**Lipid mediator profile of human serum at baseline of a fish-oil supplementation study**

Healthy adults gave blood that clotted before centrifugation to yield serum. They did so before starting a week of daily omega-3 capsules containing EPA and DHA. Oxylipins, polyunsaturated fatty acids and lysophospholipids were quantified relative to deuterated internal standards by targeted LC-MS/MS.

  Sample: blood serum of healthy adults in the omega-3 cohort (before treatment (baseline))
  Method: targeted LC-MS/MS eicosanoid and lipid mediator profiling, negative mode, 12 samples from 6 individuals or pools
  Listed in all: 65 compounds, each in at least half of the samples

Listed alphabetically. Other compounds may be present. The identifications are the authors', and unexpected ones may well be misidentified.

  11,12-DiHETrE
  12,13-DiHOME
  12-HETE or 8-HETE
  13-HOTrE
  13-OxoODE
  14,15-DiHETrE
  14,15-EET
  15-deoxy-PGJ2
  15-HETE
  16-HETE
  17,18-DiHETE
  18-HEPE
  18-HETE
  19-HETE
  20-HETE
  22-HDoHE
  5,6-EET
  5-HETE
  9,10-DiHOME
  9-HOTrE
  9-HpODE
  Adrenic acid
  alpha-Linolenic acid
  Arachidonic acid
  Cholic acid
  Deoxycholic acid
  DHA
  Dihomo-gamma-linolenic acid
  Docosapentaenoic acid
  DPA
  EPA
  gamma-Linolenic acid
  Glycocholic acid
  Glycodeoxycholic acid
  HHTrE
  HpODE
  Linoleic acid
  LPC 0:0/18:2
  LPC 0:0/20:4
  LPC 0:0/20:5
  LPC 0:0/22:5
  LPC 0:0/22:6
  LPC 18:2/0:0
  LPC 20:4/0:0
  LPC 20:5/0:0
  LPC 22:5/0:0
  LPC 22:6/0:0
  LPE 0:0/16:0
  LPE 0:0/18:1
  LPE 0:0/18:2
  LPE 0:0/20:4
  LPE 0:0/20:5
  LPE 0:0/22:6
  LPE 16:0/0:0
  LPE 18:1/0:0
  LPE 18:2/0:0
  LPE 20:4/0:0
  LPE 20:5/0:0
  LPE 22:6/0:0
  LTB4 or 12-epi-LTB4
  Oleic acid
  Palmitic acid
  PGE2
  S1P
  TXB2

Because serum is made by clotting, platelet-derived mediators such as thromboxane B2 and 12-HETE are generated in the tube and add variance tied to each person's platelets. Several analytes are reported as unresolved isomer pairs, for example LTB4 or 12-epi-LTB4. The 12 samples come from only 6 people, so they are not independent individuals.